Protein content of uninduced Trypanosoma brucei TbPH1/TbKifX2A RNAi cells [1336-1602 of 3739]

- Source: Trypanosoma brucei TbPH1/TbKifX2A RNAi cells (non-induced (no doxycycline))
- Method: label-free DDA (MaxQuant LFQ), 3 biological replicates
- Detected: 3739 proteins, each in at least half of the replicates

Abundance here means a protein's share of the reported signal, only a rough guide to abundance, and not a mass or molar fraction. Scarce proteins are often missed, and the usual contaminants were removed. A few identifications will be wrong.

1336. Tb927.11.13870 (uncharacterized protein, PH0010 family/AmmeMemoRadiSam system protein A, putative): 89 ppm
1337. Tb927.11.6630 (3-methylcrotonoyl-CoA carboxylase beta subunit, putative): 89 ppm
1338. Tb927.6.2510 (Succinate dehydrogenase assembly factor 2, mitochondrial): 89 ppm
1339. Tb927.5.1880 (Ecotin-like protein 2): 88 ppm
1340. Tb927.11.11380 (SUMO-interacting motif-containing protein): 88 ppm
1341. Tb927.3.2475 (hypothetical protein): 88 ppm
1342. Tb927.11.13300 (Intraflagellar transport protein 25): 88 ppm
1343. Tb927.11.14140 (ethanolamine-phosphate cytidylyltransferase): 88 ppm
1344. Tb927.8.7020 (peptidase, putative): 88 ppm
1345. Tb927.10.7350 (hypothetical protein, conserved): 88 ppm
1346. Tb927.6.4070 (hypothetical protein, conserved): 88 ppm
1347. Tb927.11.7540 (electron-transfer-flavoprotein, alpha polypeptide, putative): 88 ppm
1348. Tb927.11.13270 (hypothetical protein, conserved): 88 ppm
1349. Tb927.11.4920 (hypothetical protein, conserved): 87 ppm
1350. Tb927.8.1500 (hypothetical protein, conserved): 87 ppm
1351. Tb927.8.1710 (protein phosphatase 2A, regulatory subunit B, putative): 87 ppm
1352. Tb927.11.11290 (heat shock protein 70, putative): 87 ppm
1353. Tb927.8.2670 (Putative S-adenosyl-L-methionine-dependent methyltransferase, putative): 87 ppm
1354. Tb927.8.7060 (hypothetical protein, conserved): 87 ppm
1355. Tb927.3.3880 (hypothetical protein, conserved): 87 ppm
1356. Tb927.11.13360 (AAA ATPase, putative): 87 ppm
1357. Tb927.10.16110 (component of motile flagella 1): 87 ppm
1358. Tb927.4.2320 (hypothetical protein, conserved): 86 ppm
1359. Tb927.10.770 (RF-1 domain containing protein, putative): 86 ppm
1360. Tb927.6.4320 (Protein of unknown function (DUF2817), putative): 86 ppm
1361. Tb927.11.5250 (hypothetical protein, conserved): 86 ppm
1362. Tb927.5.2620 (hypothetical protein, conserved): 86 ppm
1363. Tb927.11.11780 (acyl-CoA dehydrogenase, putative): 86 ppm
1364. Tb927.7.760 (hypothetical protein, conserved): 86 ppm
1365. Tb927.4.3850 (NLE (NUC135) domain/WD domain, G-beta repeat, putative): 86 ppm
1366. Tb927.10.4690 (dynein light chain, putative): 86 ppm
1367. Tb927.11.2190 (MICOS complex subunit MIC10-2): 86 ppm
1368. Tb927.11.3270 (squalene monooxygenase, putative): 86 ppm
1369. Tb927.2.2950 (Nop14-like family, putative): 86 ppm
1370. Tb927.8.1720 (phosphatidylglycerolphosphate synthase, mitochondrial): 86 ppm
1371. Tb927.10.14510 (root hair defective 3 GTP-binding protein (RHD3), putative): 86 ppm
1372. Tb927.11.440 (conserved protein): 86 ppm
1373. Tb927.8.5780 (phosphatase of regenerating liver-type phosphatase, putative): 86 ppm
1374. Tb927.1.860 (transmembrane protein, putative): 85 ppm
1375. Tb927.10.3170 (GCN20-type ATP-binding cassette protein, putative): 85 ppm
1376. Tb927.11.13470 (PPPDE putative peptidase domain containing protein, putative): 85 ppm
1377. Tb927.9.11030 (cAMP-dependent protein kinase catalytic subunit 2): 85 ppm
1378. Tb927.10.13950 (tubulin-specific chaperone, putative): 85 ppm
1379. Tb927.2.6050 (beta prime COP protein): 85 ppm
1380. Tb927.11.14220 (Regulator of ESAG9-1): 85 ppm
1381. Tb927.10.15520 (signal recognition particle protein, putative): 85 ppm
1382. Tb927.11.3300 (Spindle assembly abnormal 4): 85 ppm
1383. Tb927.5.2250 (META domain/Domain of unknown function (DUF1935), putative): 85 ppm
1384. Tb927.8.580 (MICOS complex subunit 40): 85 ppm
1385. Tb927.10.1250 (Aminoacyl-tRNA editing domain containing protein, putative): 85 ppm
1386. Tb927.7.3050 (Mitochondrial SSU ribosomal protein, putative): 85 ppm
1387. Tb927.7.990 (chaperone protein DnaJ, putative): 85 ppm
1388. Tb927.1.1560 (vesicular-fusion protein nsf, putative): 85 ppm
1389. Tb927.10.7940 (methyltransferase, putative): 85 ppm
1390. Tb927.10.15740 (hypothetical protein, conserved): 85 ppm
1391. Tb927.11.7520 (hypothetical protein, conserved): 85 ppm
1392. Tb927.4.3160 (dihydroxyacetone phosphate acyltransferase, putative): 85 ppm
1393. Tb927.11.16810 (dynein light intermediate chain D1bLIC, putative): 84 ppm
1394. Tb927.10.9820 (mitochondrial intermediate peptidase): 84 ppm
1395. Tb927.7.320 (RNA-binding protein 8): 84 ppm
1396. Tb927.10.7100 (delta-4 fatty acid desaturase): 84 ppm
1397. Tb927.9.5100 (cAMP-specific phosphodiesterase): 84 ppm
1398. Tb927.11.3500 (Dpy-30 motif containing protein, putative): 84 ppm
1399. Tb927.4.660 (hypothetical protein, conserved): 84 ppm
1400. Tb927.11.10070 (Bromodomain, putative): 84 ppm
1401. Tb927.4.3810 (DNA-directed RNA polymerase II subunit 2, putative): 84 ppm
1402. Tb927.11.2570 (hypothetical protein, conserved): 84 ppm
1403. Tb927.11.14590 (G5-interacting protein): 84 ppm
1404. Tb927.5.1490 (Eukaryotic translation initiation factor 4 gamma 1): 84 ppm
1405. Tb927.11.13570 (hypothetical protein, conserved): 84 ppm
1406. Tb927.3.4640 (VIT family, putative): 84 ppm
1407. Tb927.8.4770 (small GTP-binding protein Rab18): 84 ppm
1408. Tb927.3.3970 (Cell growth-regulating nucleolar protein, putative): 83 ppm
1409. Tb927.5.960 (atpase family aaa domain-containing protein 1): 83 ppm
1410. Tb927.3.3610 (peroxisomal targeting signal 2 receptor, putative): 83 ppm
1411. Tb927.11.13290 (mitochondrial import inner membrane translocase subunit tim17): 83 ppm
1412. Tb927.9.5410 (hypothetical protein, conserved): 83 ppm
1413. Tb927.10.15170 (hypothetical protein, conserved): 83 ppm
1414. Tb927.4.3300 (mitochondrial ATP-dependent zinc metallopeptidase, putative): 83 ppm
1415. Tb927.8.7400 (RNA polymerase IIA largest subunit): 83 ppm
1416. Tb927.6.1900 (essential nuclear protein 1, putative): 83 ppm
1417. Tb927.10.2950 (hypothetical protein, conserved): 83 ppm
1418. Tb927.8.7390 (protein phosphatase 1): 83 ppm
1419. Tb927.7.7440 (hypothetical protein, conserved): 83 ppm
1420. Tb927.10.11310 (intraflagellar transport protein 57/55): 83 ppm
1421. Tb927.11.8890 (DNA-dependent RNA polymerases, putative): 83 ppm
1422. Tb927.8.1590 (ubiquitin-protein ligase, putative): 82 ppm
1423. Tb927.11.3970 (hypothetical protein, conserved): 82 ppm
1424. Tb927.5.4150 (hypothetical protein, conserved): 82 ppm
1425. Tb927.10.15310 (hypothetical protein, conserved): 82 ppm
1426. FEN1 (Flap endonuclease 1): 82 ppm
1427. Tb927.11.1070 (glycosomal transporter (GAT3), putative): 82 ppm
1428. Tb927.10.8730 (ABC1 family, putative): 82 ppm
1429. Tb927.11.16400 (kinetoplast-associated protein 3, putative): 82 ppm
1430. Tb927.9.10010 (chaperone protein DnaJ, putative): 82 ppm
1431. Tb927.8.7610 (amino acid transporter 1, putative): 82 ppm
1432. Tb927.7.2120 (hypothetical protein, conserved): 82 ppm
1433. Tb927.11.11950 (cytochrome oxidase assembly protein, putative): 81 ppm
1434. Tb927.7.700 (Nucleolar protein 74): 81 ppm
1435. Tb927.9.6650 (tRNA synthetases class II (A)/Threonyl and Alanyl tRNA synthetase second additional domain containing protein, putative): 81 ppm
1436. Tb927.11.7260 (hypothetical protein, conserved): 81 ppm
1437. Tb927.10.7440 (ATP-dependent RNA helicase MTR4): 81 ppm
1438. Tb927.9.4200 (fatty acyl CoA synthetase 2): 81 ppm
1439. Tb927.9.14120 (NLI interacting factor-like phosphatase, putative): 81 ppm
1440. Tb927.4.330 (Cardiolipin-dependent protein 43kDa): 81 ppm
1441. Tb927.8.2300 (Cardiolipin-dependent protein 25kDa): 81 ppm
1442. Tb927.2.4400 (SSU ribosomal protein, mitochondrial, putative): 81 ppm
1443. Tb927.10.9840 (chaperone protein DnaJ, putative): 80 ppm
1444. Tb927.4.3620 (serine threonine-protein phosphatase PP1, putative): 80 ppm
1445. Tb927.1.1730 (Polyadenylation mediator complex protein PAMC1, putative): 80 ppm
1446. Tb927.11.7330 (hypothetical protein, conserved): 80 ppm
1447. Tb927.10.10420 (monothiol glutaredoxin, putative): 80 ppm
1448. Tb927.6.3160 (splicing factor 3a, putative): 80 ppm
1449. Tb927.11.6640 (cytochrome b5, putative): 80 ppm
1450. Tb927.10.9910 (PSP1 C-terminal conserved region, putative): 80 ppm
1451. Tb927.3.2650 (Cytochrome c oxidase assembly protein Cox17, putative): 80 ppm
1452. Tb927.2.2430 (casein kinase II, alpha chain): 80 ppm
1453. Tb927.7.3430 (cyclophilin-type peptidyl-prolyl cis-trans isomerase, putative): 80 ppm
1454. Tb927.8.3660 (protein transport protein SEC23): 80 ppm
1455. Tb927.10.4940 (Nuclear Dbf2-related kinase): 80 ppm
1456. Tb927.10.12390 (hypothetical protein, conserved): 79 ppm
1457. Tb927.10.9780 (ATP-dependent DEAD/H RNA helicase, putative): 79 ppm
1458. Tb927.11.11220 (dynein heavy chain, putative): 79 ppm
1459. Tb927.7.6180 (hypothetical protein, conserved): 79 ppm
1460. Tb927.10.14770 (Associated kinase of Tb14-3-3): 79 ppm
1461. Tb927.10.15700 (hypothetical protein, conserved): 79 ppm
1462. Tb927.8.4450 (RNA-binding protein, putative): 79 ppm
1463. Tb927.7.5760 (mRNA transport regulator MTR2, putative): 79 ppm
1464. Tb927.11.16750 (hypothetical protein, conserved): 78 ppm
1465. Tb927.11.980 (Nucleoporin NUP158): 78 ppm
1466. Tb927.10.2470 (Cleft lip and palate transmembrane protein 1 (CLPTM1), putative): 78 ppm
1467. Tb927.2.2130 (small GTP-binding protein RAB6, putative): 78 ppm
1468. Tb927.8.2310 ((H+)-ATPase G subunit, putative): 78 ppm
1469. Tb927.11.7140 (cell cycle sequence binding phosphoprotein (RBP33), putative): 78 ppm
1470. Tb927.11.5960 (hypothetical protein, conserved): 78 ppm
1471. Tb927.11.10170 (Mitochondrial ribosomal protein L20): 77 ppm
1472. Tb927.10.5860 (hypothetical protein, conserved): 77 ppm
1473. Tb927.3.1900 (conserved protein, unknown function): 77 ppm
1474. Tb927.10.3790 (hypothetical protein, conserved): 77 ppm
1475. Tb927.9.14220 (metacaspase 5, putative): 77 ppm
1476. Tb927.11.5220 (chaperone protein DnaJ, putative): 77 ppm
1477. Tb927.5.940 (NADH-dependent fumarate reductase, putative): 77 ppm
1478. Tb927.3.1740 (hypothetical protein, conserved): 77 ppm
1479. Tb927.4.1670 (cytochrome b5-like Heme/Steroid binding domain containing protein, putative): 77 ppm
1480. Tb927.11.7430 (hypothetical protein, conserved): 77 ppm
1481. Tb927.9.3620 (hypothetical protein, conserved): 77 ppm
1482. Tb927.11.4130 (ubiquitin-like protein, putative): 77 ppm
1483. Tb927.3.1020 (Flagellum attachment zone protein 13): 77 ppm
1484. Tb927.10.13630 (glucosidase, putative): 77 ppm
1485. Tb927.9.9870 (Kinesin-13 6, putative): 76 ppm
1486. Tb927.9.7800 (hypothetical protein, conserved): 76 ppm
1487. Tb927.7.650 (Nucleolar protein 105): 76 ppm
1488. Tb927.7.2680 (zinc finger protein family member, putative): 76 ppm
1489. Tb927.5.550 (V-type proton ATPase subunit D, putative): 76 ppm
1490. Tb927.3.4990 (oxidoreductase, putative): 76 ppm
1491. Tb927.11.9890 (signal recognition particle receptor alpha subunit, putative): 76 ppm
1492. Tb927.3.4840 (ubiquitin carboxyl-terminal hydrolase, putative): 76 ppm
1493. Tb927.7.7050 (hypothetical protein, conserved): 76 ppm
1494. Tb927.5.2280 (acetyltransferase, putative): 76 ppm
1495. Tb927.4.3350 (Carnosine N-methyltransferase, putative): 76 ppm
1496. Tb927.9.8180 (Flagellum attachment zone protein 31): 76 ppm
1497. Tb927.6.630 (hypothetical protein, conserved): 76 ppm
1498. Tb927.3.750 (SET domain containing protein, putative): 76 ppm
1499. Tb927.3.5320 (UBX domain-containing protein): 76 ppm
1500. Tb927.3.680 (cytochrome P450, putative): 76 ppm
1501. Tb927.3.4940 (5-histidylcysteine sulfoxide synthase, putative): 76 ppm
1502. Tb927.11.15480 (heat shock protein Hsp20, putative): 76 ppm
1503. Tb927.11.540 (ABC transporter, mitochondrial, putative): 76 ppm
1504. Tb927.10.7600 (Centrosomal protein POC5, putative): 75 ppm
1505. Tb927.10.7710 (40S ribosomal protein S8, putative): 75 ppm
1506. Tb927.7.6620 (Probable N6-adenine methyltransferase, putative): 75 ppm
1507. Tb927.4.5340 (Flagellum attachment zone protein 11): 75 ppm
1508. Tb927.7.4900 (5-3 exoribonuclease A): 75 ppm
1509. Tb927.11.16090 (Outer dynein arm docking complex protein 2, putative): 75 ppm
1510. Tb927.10.12090 (RNA-binding protein, putative): 75 ppm
1511. Tb927.7.900 (hypothetical protein, conserved): 75 ppm
1512. Tb927.3.3200 (Domain of unknown function (DUF4586), putative): 75 ppm
1513. Tb927.11.2510 (NUC173 domain containing protein, putative): 75 ppm
1514. Tb11.1390 (Transmembrane protein): 75 ppm
1515. Tb927.1.4830 (phospholipase A1): 75 ppm
1516. Tb927.8.2200 (terbinafine resistance locus protein (yip1), putative): 75 ppm
1517. Tb927.7.2260 (SEP domain containing protein, putative): 75 ppm
1518. Tb927.4.1680 (ZFP family member, putative): 75 ppm
1519. Tb927.5.1260 (Sulfate transporter N-terminal domain with GLY motif/Sulfate transporter family, putative): 75 ppm
1520. Tb927.6.640 (ApaH-like phosphatase ALPH1): 75 ppm
1521. Tb927.9.5170 (phosphomevalonate kinase protein, putative): 75 ppm
1522. Tb927.9.10830 (metal dependent 5-nucleotidase): 74 ppm
1523. Tb927.3.3670 (Triple RNA binding domain protein 3): 74 ppm
1524. Tb927.4.2840 (hypothetical protein, conserved): 74 ppm
1525. Tb927.8.2770 (inositol 1,4,5-trisphosphate receptor): 74 ppm
1526. Tb927.3.3590 (U3 small nucleolar ribonucleoprotein protein MPP10, putative): 74 ppm
1527. Tb927.6.4950 (Protein mago nashi homolog): 74 ppm
1528. Tb927.3.2080 (hypothetical protein, conserved): 74 ppm
1529. Tb927.4.4940 (SUMO-interacting motif-containing protein): 74 ppm
1530. Tb11.v5.0410 (antigenic protein, conserved): 74 ppm
1531. Tb927.9.8160 (chaperone protein DnaJ, putative): 74 ppm
1532. Tb927.10.14040 (vacuolar ATP synthase subunit c, putative): 74 ppm
1533. Tb927.8.5250 (delta-coat protein, putative): 74 ppm
1534. Tb927.7.1080 (hypothetical protein, conserved): 74 ppm
1535. Tb927.9.4210 (fatty acyl CoA synthetase 3): 74 ppm
1536. Tb927.6.2720 (calcium-binding protein, putative): 74 ppm
1537. Tb927.4.860 (hypothetical protein, conserved): 74 ppm
1538. Tb927.10.13600 (Cardiolipin-dependent protein 18kDa): 74 ppm
1539. Tb927.1.4420 (ABC transporter, putative): 74 ppm
1540. Tb927.3.640 (hypothetical protein, conserved): 74 ppm
1541. Tb927.8.1840 (Sec7 domain containing protein, putative): 73 ppm
1542. Tb927.3.1600 (Mitochondrial import inner membrane translocase subunit 10): 73 ppm
1543. Tb927.4.870 (dynein heavy chain, putative): 73 ppm
1544. Tb927.3.4850 (enoyl-CoA hydratase, mitochondrial precursor, putative): 73 ppm
1545. Tb927.1.3000 (amidohydrolase, putative): 73 ppm
1546. Tb927.11.8240 (TPR repeat, putative): 73 ppm
1547. Tb927.6.3250 (C2H2 type zinc-finger (2 copies), putative): 73 ppm
1548. Tb927.7.2650 (Cytoskeleton associated protein 51V): 73 ppm
1549. Tb927.10.13510 (zinc metallopeptidase, putative): 73 ppm
1550. Tb927.10.13480 (CAMK/CAMKL family protein kinase, putative): 73 ppm
1551. Tb927.1.1370 (rRNA biogenesis protein, putative): 73 ppm
1552. Tb927.8.820 (VID27 cytoplasmic protein, putative): 73 ppm
1553. Tb927.11.12210 (Domain of unknown function (DUF4586), putative): 73 ppm
1554. Tb927.10.4610 (dolicholphosphate-mannose synthase, putative): 73 ppm
1555. Tb927.5.3970 (adenylate kinase, putative): 73 ppm
1556. Tb927.11.7040 (pterin-4-alpha-carbinolamine dehydratase, putative): 73 ppm
1557. Tb927.7.2330 (Protein of unknown function (DUF1663), putative): 73 ppm
1558. Tb927.10.7680 (GTPase activating protein, putative): 73 ppm
1559. Tb927.4.1170 (ankyrin, putative): 73 ppm
1560. Tb927.6.1640 (single strand-specific nuclease, putative): 72 ppm
1561. Tb927.11.6320 (MRB1-associated protein): 72 ppm
1562. Tb927.7.5660 (Outer dynein arm docking complex protein 2, putative): 72 ppm
1563. Tb927.5.3900 (Galactose oxidase, central domain/Domain of unknown function (DUF4110), putative): 72 ppm
1564. Tb927.2.4540 (Small nuclear ribonucleoprotein-associated protein B (snRNP-B) (Sm protein B) (Sm-B) (SmB), putative): 72 ppm
1565. Tb927.11.1010 (chaperone protein DnaJ, putative): 72 ppm
1566. Tb927.4.2260 (centrin-1): 72 ppm
1567. Tb927.7.1360 (Paraflagellar rod (PFR) assembly factor 2): 72 ppm
1568. Tb927.2.1810 (chromatin-remodeling complex atpase chain iswi): 72 ppm
1569. Tb927.9.4040 (nicotinamidase, putative): 72 ppm
1570. Tb927.5.3330 (hypothetical protein, conserved): 71 ppm
1571. Tb927.5.4350 (Nudix hydrolase 2): 71 ppm
1572. Tb927.7.2140 (zinc finger protein family member, putative): 71 ppm
1573. Tb927.3.3170 (SUMO-interacting motif-containing protein): 71 ppm
1574. Tb927.8.910 (hypothetical protein, conserved): 71 ppm
1575. Tb927.10.10320 (dynein light chain Tctex-type, putative): 71 ppm
1576. Tb927.6.5010 (hypothetical protein, conserved): 71 ppm
1577. Tb927.3.940 (Complex 1 protein (LYR family), putative): 71 ppm
1578. Tb927.8.3340 (hypothetical protein, conserved): 71 ppm
1579. Tb927.9.9740 (AMP deaminase, putative): 71 ppm
1580. Tb927.7.6970 (paraflagellar rod protein, putative): 71 ppm
1581. Tb927.7.6350 (NADH dehydrogenase): 71 ppm
1582. Tb927.5.4270 (ATP-dependent DEAD/H RNA helicase, putative): 71 ppm
1583. Tb927.10.3540 (DNA-directed RNA polymerase I subunit RPA31): 71 ppm
1584. Tb927.11.6980 (Phosphoenolpyruvate carboxykinase, related): 71 ppm
1585. Tb927.11.4420 (hypothetical protein, conserved): 70 ppm
1586. Tb927.10.8650 (ran binding protein, putative): 70 ppm
1587. Tb927.7.930 (zinc finger CCCH domain containing protein 17): 70 ppm
1588. Tb927.7.4950 (NAD(P)-dependent steroid dehydrogenase protein, putative): 70 ppm
1589. Tb927.3.3100 (peptidyl-prolyl cis-trans isomerase NIMA-interacting 4, putative): 70 ppm
1590. Tb927.10.1580 (MICOS complex subunit MIC10-1): 70 ppm
1591. Tb927.7.5240 (Flagellum attachment zone protein 21): 70 ppm
1592. Tb927.6.3870 (RNA-binding protein, putative): 70 ppm
1593. Tb927.3.4910 (signal peptide peptidase, putative): 70 ppm
1594. Tb927.7.5480 (dihydrofolate reductase-thymidylate synthase): 70 ppm
1595. Tb927.3.5570 (syntaxin, putative): 70 ppm
1596. Tb927.10.5120: 70 ppm
1597. Tb927.9.15330 (U3 small nucleolar RNA-associated protein 6, putative): 70 ppm
1598. Tb927.10.14170 (aquaglyceroporin 2): 70 ppm
1599. Tb927.7.3160 (Cytoplasmic dynein 1 heavy chain (DYNC1H1), putative): 70 ppm
1600. Tb927.10.3510 (tRNA pseudouridine synthase D (TruD), putative): 70 ppm
1601. Tb927.10.15710 (mitochondrial carrier protein): 69 ppm
1602. Tb927.3.2670 (Kinetoplast polyadenylation factor 5): 69 ppm